**Toxoplasma gondii AP2 domain transcription factor AP2XII-2 (TGGT1_217700)**

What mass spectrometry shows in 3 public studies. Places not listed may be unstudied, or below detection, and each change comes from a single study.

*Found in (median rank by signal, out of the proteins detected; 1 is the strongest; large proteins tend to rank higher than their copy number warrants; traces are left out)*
tachyzoites; rank 2800 of 4400 (1 study)

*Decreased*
iron depletion (deferoxamine) vs control — Toxoplasma gondii GT1 tachyzoites purified from infected human foreskin fibroblast cultures — 11x (n=3)
1% oxygen vs 21% oxygen, in parasites with wild-type TgPRO — Toxoplasma gondii tachyzoites (RH dKU80 background) complemented with TgPRO, grown in human fibroblasts and isolated — 1.3x (n=3)